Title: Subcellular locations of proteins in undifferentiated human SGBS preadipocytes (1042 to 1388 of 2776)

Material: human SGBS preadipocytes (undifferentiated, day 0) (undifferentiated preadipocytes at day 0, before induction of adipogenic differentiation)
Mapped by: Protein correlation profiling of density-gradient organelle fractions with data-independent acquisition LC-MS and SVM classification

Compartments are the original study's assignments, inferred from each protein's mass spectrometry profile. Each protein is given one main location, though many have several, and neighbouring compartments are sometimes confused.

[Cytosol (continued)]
Gene name,Description,Note
POLR2J3,RNA polymerase II subunit J3,
POLR3D,DNA-directed RNA polymerase III subunit RPC4,UniProt's location: nucleus
POTEI,POTE ankyrin domain family member I,
PPA1,Inorganic pyrophosphatase,
PPAT,Amidophosphoribosyltransferase,
PPCDC,Phosphopantothenoylcysteine decarboxylase,
PPCS,Phosphopantothenate--cysteine ligase,
PPIA,Peptidyl-prolyl cis-trans isomerase A,
PPIAL4C,Peptidyl-prolyl cis-trans isomerase A-like 4C,
PPID,Peptidyl-prolyl cis-trans isomerase D,
PPIL3,Peptidyl-prolyl cis-trans isomerase-like 3,
PPIP5K2,Inositol hexakisphosphate and diphosphoinositol-pentakisphosphate kinase,
PPM1A,Protein phosphatase 1A,
PPM1B,Protein phosphatase 1B,
PPM1F,Protein phosphatase 1F,
PPP1R11,E3 ubiquitin-protein ligase PPP1R11,
PPP1R13L,RelA-associated inhibitor,
PPP1R14A,Protein phosphatase 1 regulatory subunit 14A,
PPP1R16A,Protein phosphatase 1 regulatory subunit 16A,UniProt's location: cell membrane
PPP1R21,Protein phosphatase 1 regulatory subunit 21,UniProt's location: early endosome
PPP1R37,Protein phosphatase 1 regulatory subunit 37,
PPP1R3D,Protein phosphatase 1 regulatory subunit 3D,
PPP1R7,Protein phosphatase 1 regulatory subunit 7,UniProt's location: nucleus
PPP2R1A,Serine/threonine-protein phosphatase 2A 65 kDa regulatory subunit A alpha isoform,
PPP2R1B,Serine/threonine-protein phosphatase 2A 65 kDa regulatory subunit A beta isoform,
PPP2R2A,Serine/threonine-protein phosphatase 2A 55 kDa regulatory subunit B alpha isoform,
PPP2R3A,Serine/threonine-protein phosphatase 2A regulatory subunit B'' subunit alpha,
PPP2R5A,Serine/threonine-protein phosphatase 2A 56 kDa regulatory subunit alpha isoform,
PPP2R5D,Serine/threonine-protein phosphatase 2A 56 kDa regulatory subunit delta isoform,
PPP2R5E,Serine/threonine-protein phosphatase 2A 56 kDa regulatory subunit epsilon isoform,
PPP3CA,Protein phosphatase 3 catalytic subunit alpha,
PPP3CB,Serine/threonine-protein phosphatase 2B catalytic subunit beta isoform,
PPP3R1,Calcineurin subunit B type 1,
PPP4R1,Serine/threonine-protein phosphatase 4 regulatory subunit 1,
PPP5C,Serine/threonine-protein phosphatase 5,
PPP6C,Serine/threonine-protein phosphatase 6 catalytic subunit,
PPP6R2,Serine/threonine-protein phosphatase 6 regulatory subunit 2,
PPP6R3,Serine/threonine-protein phosphatase 6 regulatory subunit 3,
PRDX1,Peroxiredoxin-1,
PRDX2,Peroxiredoxin-2,
PRDX6,Peroxiredoxin-6,
PREP,Prolyl endopeptidase,
PREPL,Prolyl endopeptidase-like,
PRKAA1,5'-AMP-activated protein kinase catalytic subunit alpha-1,
PRKAB2,5'-AMP-activated protein kinase subunit beta-2,
PRKAG1,5'-AMP-activated protein kinase subunit gamma-1,
PRKAG2,Protein kinase AMP-activated non-catalytic subunit gamma 2,
PRKCA,Protein kinase C alpha type,
PRKCD,Protein kinase C delta type,
PRKCE,Protein kinase C epsilon type,
PRKCI,Protein kinase C iota type,
PRKD1,Serine/threonine-protein kinase D1,
PRKG1,cGMP-dependent protein kinase 1,
PRMT3,Protein arginine N-methyltransferase 3,
PRMT7,Protein arginine N-methyltransferase,
PRMT9,Protein arginine N-methyltransferase 9,
PRPF18,Pre-mRNA-splicing factor 18,UniProt's location: nucleus
PRPF39,Pre-mRNA-processing factor 39,UniProt's location: nucleus
PRR15,Proline-rich protein 15,
PRRX1,Paired mesoderm homeobox protein 1,UniProt's location: nucleus
PRUNE1,Exopolyphosphatase PRUNE1,
PRUNE2,Protein prune homolog 2,
PSMD9,26S proteasome non-ATPase regulatory subunit 9,
PSME1,Proteasome activator complex subunit 1,
PSME2,Proteasome activator complex subunit 2,
PSMG3,Proteasome assembly chaperone 3,
PSMG4,Proteasome assembly chaperone 4,
PSPH,Phosphoserine phosphatase,
PSTPIP2,Proline-serine-threonine phosphatase-interacting protein 2,
PTAR1,Protein prenyltransferase alpha subunit repeat-containing protein 1,
PTEN,"Phosphatidylinositol 3,4,5-trisphosphate 3-phosphatase and dual-specificity protein phosphatase PTEN",
PTGES3,Prostaglandin E synthase 3,
PTGR1,Prostaglandin reductase 1,
PTK2B,Protein-tyrosine kinase 2-beta,
PTMA,Prothymosin alpha,UniProt's location: nucleus
PTMS,Parathymosin,
PTPA,Serine/threonine-protein phosphatase 2A activator,
PTPN11,Tyrosine-protein phosphatase non-receptor type 11,
PTPN12,Tyrosine-protein phosphatase non-receptor type 12,
PTPN14,Tyrosine-protein phosphatase non-receptor type 14,
PTPN23,Tyrosine-protein phosphatase non-receptor type 23,
PTRHD1,Putative peptidyl-tRNA hydrolase PTRHD1,
PUS7,Pseudouridylate synthase 7 homolog,UniProt's location: nucleus
PVALB,Parvalbumin alpha,
PXK,PX domain-containing protein kinase-like protein,
PXN,Paxillin,
PYCR3,Pyrroline-5-carboxylate reductase,
PYGM,"Glycogen phosphorylase, muscle form",
QDPR,Dihydropteridine reductase,
QNG1,Queuosine 5'-phosphate N-glycosylase/hydrolase,
QTRT1,Queuine tRNA-ribosyltransferase catalytic subunit 1,
R3HCC1L,R3H domain and coiled-coil containing 1 like,
RAB11FIP1,Rab11 family-interacting protein 1,
RAB17,Ras-related protein Rab-17,UniProt's location: recycling endosome membrane and melanosome
RAB3B,Ras-related protein Rab-3B,UniProt's location: cell membrane and Golgi
RAB3IL1,Guanine nucleotide exchange factor for Rab-3A,
RABEP1,Rab GTPase-binding effector protein 1,
RABEP2,Rab GTPase-binding effector protein 2,
RABEPK,Rab9 effector protein with kelch motifs,
RABGAP1L,Rab GTPase-activating protein 1-like,
RABGEF1,Rab5 GDP/GTP exchange factor,
RABGGTA,Geranylgeranyl transferase type-2 subunit alpha,
RABGGTB,Geranylgeranyl transferase type-2 subunit beta,
RABIF,Guanine nucleotide exchange factor MSS4,
RABL2A,Rab-like protein 2A,
RAC1,Ras-related C3 botulinum toxin substrate 1,
RAC2,Ras-related C3 botulinum toxin substrate 2,
RAD23A,UV excision repair protein RAD23 homolog A,UniProt's location: nucleus
RAD23B,UV excision repair protein RAD23 homolog B,
RAF1,RAF proto-oncogene serine/threonine-protein kinase,
RALGPS2,Ras-specific guanine nucleotide-releasing factor RalGPS2,
RAN,GTP-binding nuclear protein Ran,
RANBP1,Ran-specific GTPase-activating protein,
RANGRF,Ran guanine nucleotide release factor,
RAP1GDS1,Rap1 GTPase-GDP dissociation stimulator 1,
RAPGEF2,Rap guanine nucleotide exchange factor 2,
RAPH1,Ras-associated and pleckstrin homology domains-containing protein 1,
RASA1,Ras GTPase-activating protein 1,
RB1CC1,RB1-inducible coiled-coil protein 1,
RBBP5,Retinoblastoma-binding protein 5,UniProt's location: nucleus
RBBP9,Serine hydrolase RBBP9,
RBCK1,RanBP-type and C3HC4-type zinc finger-containing protein 1,
RBKS,Ribokinase,
RBP1,Retinol binding protein 1,
RBP4,Retinol-binding protein 4,UniProt's location: secreted
RBPMS,RNA-binding protein with multiple splicing,
RBSN,Rabenosyn-5,UniProt's location: cell membrane and early endosome membrane
RCAN1,Calcipressin-1,
RCHY1,RING finger and CHY zinc finger domain-containing protein 1,
RDX,Radixin,
RELA,RELA protein,
RELB,Transcription factor RelB,
RELCH,RAB11-binding protein RELCH,
REXO2,"Oligoribonuclease, mitochondrial",
RFK,Riboflavin kinase,
RGS10,Regulator of G-protein signaling 10,
RHEB,GTP-binding protein Rheb,
RHOA,Transforming protein RhoA,
RIC1,Guanine nucleotide exchange factor subunit RIC1,
RIC8A,Chaperone Ric-8A,
RILPL1,RILP-like protein 1,
RIN1,Ras and Rab interactor 1,
RIN3,Ras and Rab interactor 3,
RIOK2,Serine/threonine-protein kinase RIO2,
RIPK1,Receptor-interacting serine/threonine-protein kinase 1,
RIPK2,Receptor-interacting serine/threonine-protein kinase 2,
RIPOR1,Rho family-interacting cell polarization regulator 1,
RNASEH2B,Ribonuclease H2 subunit B,
RNASEH2C,Ribonuclease H2 subunit C,UniProt's location: nucleus
RNF114,E3 ubiquitin-protein ligase RNF114,
RNF123,E3 ubiquitin-protein ligase RNF123,
RNF126,E3 ubiquitin-protein ligase RNF126,
RNF146,E3 ubiquitin-protein ligase RNF146,
RNF25,E3 ubiquitin-protein ligase RNF25,
RNF31,E3 ubiquitin-protein ligase RNF31,
RNGTT,mRNA-capping enzyme,UniProt's location: nucleus
RNH1,Ribonuclease inhibitor,
RNPEP,Aminopeptidase B,UniProt's location: secreted
RO60,RNA-binding protein RO60,
ROCK1,Rho-associated protein kinase 1,
ROCK2,Rho-associated protein kinase 2,
RPIA,Ribose-5-phosphate isomerase,
RPS6KA1,Ribosomal protein S6 kinase alpha-1,
RPS6KA3,Ribosomal protein S6 kinase alpha-3,
RPS6KB1,Ribosomal protein S6 kinase beta-1,
RPUSD1,RNA pseudouridylate synthase domain-containing protein 1,
RPUSD2,Pseudouridylate synthase RPUSD2,
RRAD,GTP-binding protein RAD,UniProt's location: cell membrane
RRM1,Ribonucleoside-diphosphate reductase large subunit,
RRM2,Ribonucleoside-diphosphate reductase subunit M2,
RRM2B,Ribonucleoside-diphosphate reductase subunit M2 B,
RTCA,RNA 3'-terminal phosphate cyclase,UniProt's location: nucleus and nucleoplasm
RTF2,Replication termination factor 2,
RTL8A,Retrotransposon Gag-like protein 8A,
RUFY2,RUN and FYVE domain-containing protein 2,UniProt's location: nucleus
RUFY3,Protein RUFY3,
RUSC2,AP-4 complex accessory subunit RUSC2,
RWDD1,RWD domain-containing protein 1,
RWDD2B,RWD domain-containing protein 2B,
RWDD4,RWD domain-containing protein 4,
S100A11,Protein S100-A11,
S100A16,Protein S100-A16,
S100A3,Protein S100-A3,
S100A4,Protein S100-A4,
S100A6,Protein S100-A6,
SAMTOR,S-adenosylmethionine sensor upstream of mTORC1,
SAR1A,Small COPII coat GTPase SAR1A,
SARS1,"Serine--tRNA ligase, cytoplasmic",
SASH1,SAM and SH3 domain-containing protein 1,
SAT2,Thialysine N-epsilon-acetyltransferase,
SCLY,Selenocysteine lyase,
SCOC,Short coiled-coil protein,
SCRN1,Secernin-1,
SCRN2,Secernin-2,
SCRN3,Secernin-3,
SCYL2,SCY1-like protein 2,
SEC13,Protein SEC13 homolog,
SEC14L2,SEC14-like protein 2,
SEC23A,Protein transport protein Sec23A,
SEC23B,Protein transport protein SEC23,
SEC24A,Protein transport protein Sec24A,
SELENBP1,Methanethiol oxidase,
SEPHS1,"Selenide, water dikinase 1",
SEPHS2,"Selenide, water dikinase 2",
SEPTIN10,Septin-10,
SEPTIN11,Septin-11,
SEPTIN2,Septin-2,
SEPTIN3,Neuronal-specific septin-3,
SEPTIN6,Septin-6,
SEPTIN7,Septin-7,
SEPTIN8,Septin-8,
SERGEF,Secretion-regulating guanine nucleotide exchange factor,
SERPINB1,Leukocyte elastase inhibitor,
SERPINB2,Plasminogen activator inhibitor 2,
SERPINB6,Serpin B6,
SERPINB8,Serpin B8,
SERPINB9,Serpin B9,
SERPING1,Plasma protease C1 inhibitor,UniProt's location: secreted
SESN2,Sestrin-2,
SETD7,Histone-lysine N-methyltransferase SETD7,UniProt's location: nucleus and chromosome
SETMAR,Histone-lysine N-methyltransferase SETMAR,UniProt's location: nucleus and chromosome
SGTA,Small glutamine-rich tetratricopeptide repeat-containing protein alpha,
SGTB,Small glutamine-rich tetratricopeptide repeat-containing protein beta,
SH2D4A,SH2 domain-containing protein 4A,
SH3BGRL,Adapter SH3BGRL,
SH3BGRL3,SH3 domain-binding glutamic acid-rich-like protein 3,
SH3BP2,SH3 domain-binding protein 2,
SH3D19,SH3 domain-containing protein 19,
SH3GL1,Endophilin-A2,
SH3GLB2,Endophilin-B2,
SH3KBP1,SH3 domain-containing kinase-binding protein 1,
SH3RF1,E3 ubiquitin-protein ligase SH3RF1,
SHARPIN,Sharpin,
SHC1,SHC-transforming protein 1,
SHCBP1,SHC SH2 domain-binding protein 1,
SIK2,Serine/threonine-protein kinase SIK2,
SIKE1,Suppressor of IKBKE 1,
SIPA1,Signal-induced proliferation-associated protein 1,
SIRT2,NAD-dependent protein deacetylase sirtuin-2,
SKP1,S-phase kinase-associated protein 1,
SLC30A9,"Proton-coupled zinc antiporter SLC30A9, mitochondrial",UniProt's location: mitochondrion and nucleus
SLC41A1,Solute carrier family 41 member 1,UniProt's location: cell membrane and basolateral cell membrane
SLK,STE20-like serine/threonine-protein kinase,
SMAP,Small acidic protein,
SMAP1,Stromal membrane-associated protein 1,UniProt's location: cell membrane
SMAP2,Small ArfGAP2,
SMC4,Structural maintenance of chromosomes protein 4,
SMCR8,Guanine nucleotide exchange protein SMCR8,
SMG9,Nonsense-mediated mRNA decay factor SMG9,
SMS,Spermine synthase,
SMURF1,E3 ubiquitin-protein ligase SMURF1,
SMYD2,N-lysine methyltransferase SMYD2,
SMYD5,Protein-lysine N-trimethyltransferase SMYD5,
SNUPN,Snurportin-1,
SNX1,Sorting nexin-1,UniProt's location: endosome membrane and Golgi
SNX11,Sorting nexin-11,
SNX12,Sorting nexin 12,
SNX15,Sorting nexin-15,
SNX18,Sorting nexin-18,
SNX2,Sorting nexin-2,UniProt's location: early endosome membrane and cell projection
SNX29,Sorting nexin-29,
SNX3,Sorting nexin-3,
SNX30,Sorting nexin-30,UniProt's location: early endosome membrane
SNX33,Sorting nexin-33,
SNX4,Sorting nexin-4,UniProt's location: early endosome membrane
SNX6,Sorting nexin,
SOD1,Superoxide dismutase [Cu-Zn],
SORBS3,Vinexin,
SORD,Sorbitol dehydrogenase,
SOS1,Son of sevenless homolog 1,
SOWAHC,Ankyrin repeat domain-containing protein SOWAHC,
SPAG7,Sperm-associated antigen 7,UniProt's location: nucleus
SPAG9,C-Jun-amino-terminal kinase-interacting protein 4,
SPC24,Kinetochore protein Spc24,UniProt's location: nucleus and chromosome
SPG11,Spatacsin,
SPHK2,Sphingosine kinase 2,
SPON1,Spondin-1,UniProt's location: secreted and extracellular space
SPR,Sepiapterin reductase,
SPTAN1,"Spectrin alpha chain, non-erythrocytic 1",
SPTBN1,"Spectrin beta chain, non-erythrocytic 1",
SRA1,Steroid receptor RNA activator 1,
SRGAP1,SLIT-ROBO Rho GTPase-activating protein 1,
SRI,Sorcin,
SRM,Spermidine synthase,
SRP19,Signal recognition particle 19 kDa protein,
SRP72,Signal recognition particle subunit SRP72,
SRXN1,Sulfiredoxin-1,
SSU72,RNA polymerase II subunit A C-terminal domain phosphatase SSU72,
ST13,Hsc70-interacting protein,
STAM,Signal transducing adapter molecule 1,
STAM2,Signal transducing adapter molecule 2,
STAMBP,STAM-binding protein,
STAMBPL1,AMSH-like protease,
STARD5,StAR-related lipid transfer protein 5,
STARD7,"StAR-related lipid transfer protein 7, mitochondrial",UniProt's location: mitochondrion
STAT1,Signal transducer and activator of transcription,
STAT2,Signal transducer and activator of transcription,
STAT3,Signal transducer and activator of transcription 3,
STAT5A,Signal transducer and activator of transcription 5A,
STAT6,Signal transducer and activator of transcription,
STIP1,Stress-induced-phosphoprotein 1,
STK24,Serine/threonine-protein kinase 24,
STK26,non-specific serine/threonine protein kinase,
STK3,Serine/threonine-protein kinase 3,
STK32C,Serine/threonine-protein kinase 32C,
STK38,Serine/threonine-protein kinase 38,
STK4,Serine/threonine-protein kinase 4,
STMN1,Stathmin,
STRIP1,Striatin-interacting protein 1,
STXBP1,Syntaxin-binding protein 1,
STXBP6,Syntaxin-binding protein 6,
STYX,Serine/threonine/tyrosine-interacting protein,
SUB1,Activated RNA polymerase II transcriptional coactivator p15,UniProt's location: nucleus
SUMO2,Small ubiquitin-related modifier 2,UniProt's location: nucleus and pml body
SUPT6H,Transcription elongation factor SPT6,UniProt's location: nucleus
SURF6,Surfeit locus protein 6,UniProt's location: nucleus and nucleoplasm
SVIL,Supervillin,
SYAP1,Synapse-associated protein 1,
SYNC,Syncoilin,
SZRD1,SUZ RNA-binding domain-containing,
TAB1,TGF-beta-activated kinase 1 and MAP3K7-binding protein 1,
TAF7,Transcription initiation factor TFIID subunit 7,UniProt's location: nucleus
TAGLN,Transgelin,
TAGLN2,Transgelin-2,
TALDO1,Transaldolase,
TANC2,Protein TANC2,UniProt's location: cell projection and dendritic spine
TANGO6,Transport and Golgi organization protein 6 homolog,UniProt's location: membrane
TANK,TRAF family member-associated NF-kappa-B activator,
TARS1,"Threonine--tRNA ligase 1, cytoplasmic",
TATDN1,Deoxyribonuclease TATDN1,UniProt's location: nucleus
TAX1BP3,Tax1-binding protein 3,
TBC1D1,TBC1 domain family member 1,UniProt's location: nucleus
TBC1D13,TBC1 domain family member 13,
TBC1D17,TBC1 domain family member 17,
TBC1D2,TBC1 domain family member 2A,
TBC1D22A,TBC1 domain family member 22A,
TBC1D4,TBC1 domain family member 4,
TBC1D5,TBC1 domain family member 5,
TBC1D8B,TBC1 domain family member 8B,
TBC1D9B,TBC1 domain family member 9B,UniProt's location: membrane
TBCA,Tubulin-specific chaperone A,
TBCB,Tubulin-folding cofactor B,
TBCC,Tubulin-specific chaperone C,
TBCE,Tubulin-specific chaperone E,
TBCEL,Tubulin-specific chaperone cofactor E-like protein,
TBCK,TBC domain-containing protein kinase-like protein,
TBK1,Serine/threonine-protein kinase TBK1,